## TGF-beta stimulation of human NCI-H1975 lung carcinoma cells: proteome changes

Human NCI-H1975 non-small cell lung adenocarcinoma cells were stimulated with recombinant TGF-beta for 24 h and compared with unstimulated cells by label-free whole-cell proteomics. TGF-beta activates SMAD2/3-dependent transcription. In epithelial cells it typically induces matrix, integrin and plasminogen-regulating genes and restrains cell division.

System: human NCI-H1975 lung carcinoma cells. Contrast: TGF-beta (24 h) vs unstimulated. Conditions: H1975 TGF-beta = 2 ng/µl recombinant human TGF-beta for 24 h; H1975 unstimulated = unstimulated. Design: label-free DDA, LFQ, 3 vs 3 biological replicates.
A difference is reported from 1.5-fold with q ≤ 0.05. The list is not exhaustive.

Of 2747 proteins compared, 68 were higher and 46 lower in “H1975 TGF-beta” than in “H1975 unstimulated”.

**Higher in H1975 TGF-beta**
Gene,Fold change,Same direction in
THBS1,33×,3/3
HMOX1,21×,3/3
TGFBI,7.8×,3/3
PLEK2,4.2×,3/3
UBE4B,3.6×,3/3
HKDC1,3.6×,3/3
ITGA5,3.3×,3/3
ITGAV,3.2×,3/3
NFKB2,3.1×,3/3
TUBA4A,2.5×,3/3
TGM2,2.5×,3/3
ITGA2,2.4×,3/3
PALLD,2.3×,3/3
SUN2,2.3×,3/3
PDLIM7,2.1×,3/3
CEP170,2.1×,3/3
ITGB5,2.1×,3/3
SERPINB5,2×,3/3
B4GALT1,2×,3/3
ZNF185,2×,3/3
MCAM,2×,3/3
EIF1AD,1.9×,3/3
AHNAK2,1.9×,3/3
SLC2A1,1.9×,3/3
FERMT2,1.9×,3/3
CALD1,1.9×,3/3
ITGB1,1.7×,3/3
HTRA1,1.7×,3/3
IGF2R,1.7×,3/3
RTN4,1.7×,3/3
PLOD2,1.7×,3/3
EIF4G2,1.7×,3/3
BZW1,1.6×,3/3
PLAU,1.6×,3/3
DPY19L1,1.6×,3/3
GFPT2,1.6×,3/3
STEAP3,1.6×,3/3
BCAR1,1.6×,3/3
ENG,1.6×,3/3
RALA,1.6×,3/3
TP53I3,1.6×,3/3
CRIP2,1.6×,3/3
PXN,1.6×,3/3
RASA1,1.5×,3/3
FHOD1,1.5×,3/3
ARMCX3,1.5×,3/3
RRAS,1.5×,3/3
STK10,1.5×,3/3
CD44,1.5×,3/3

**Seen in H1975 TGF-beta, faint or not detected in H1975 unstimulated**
Gene,Replicates detected
SERPINE1,3/3
ITGB6,3/3
LAMB3,3/3
LAMC2,3/3
ITGB3,3/3
PHLDB1,3/3
LMCD1,3/3
ARHGEF18,3/3
VASN,3/3
PDLIM4,3/3
MMP14,3/3
DR1,3/3
GPC1,3/3
DNAJB2,3/3
VAV2,3/3
RAI14,3/3
GALNT10,3/3
FNDC3B,3/3
AMPD2,3/3

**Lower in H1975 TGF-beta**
Gene name,Fold change,Same direction in
TOP2A,13×,3/3
PEG10,13×,3/3
PPL,4.4×,3/3
LMO7,4×,3/3
CYB5A,2.4×,3/3
EVPL,2.2×,3/3
KPNA2,2×,3/3
GLUL,2×,3/3
NUCB2,2×,3/3
FBP1,2×,3/3
IFIT3,1.9×,3/3
HSPA4L,1.9×,3/3
CAVIN2,1.9×,3/3
MTHFD2,1.9×,3/3
RBM15,1.9×,2/2
MOV10,1.8×,3/3
GPS1,1.8×,2/2
CKMT1A,1.8×,3/3
BAIAP2,1.8×,3/3
DUT,1.8×,3/3
HMGN2,1.7×,3/3
SULT1A4/SULT1A3,1.7×,3/3
NUMA1,1.7×,3/3
FNTA,1.7×,2/2
PLS1,1.7×,3/3
DNMT1,1.7×,3/3
ARMC10,1.6×,3/3
ALCAM,1.6×,3/3
GSTZ1,1.6×,3/3
SDF4,1.6×,3/3
VAPA,1.6×,3/3
RFC4,1.6×,3/3
HPDL,1.6×,3/3
NAXE,1.6×,3/3
ATP5MF,1.6×,3/3
OGT,1.5×,3/3
RBM47,1.5×,3/3

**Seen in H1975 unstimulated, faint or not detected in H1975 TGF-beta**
Gene name,Replicates detected
KIAA1217,3/3
ANLN,3/3
RRM2,3/3
POLR2E,3/3
MKI67,3/3
UBE2I,3/3
KIF4A,3/3
SNX3,3/3
RACGAP1,3/3

The increases form a textbook TGF-beta signature: thrombospondin-1, TGFBI, PAI-1 (SERPINE1, detected only after stimulation), transglutaminase 2, MMP14, laminin-332 chains, and several integrins including alpha-V, alpha-5 and beta-6. Decreases are dominated by proliferation markers such as Ki-67, anillin, RRM2 and KIF4A (detected only in unstimulated cells) and topoisomerase 2-alpha, fitting the cytostatic effect of TGF-beta.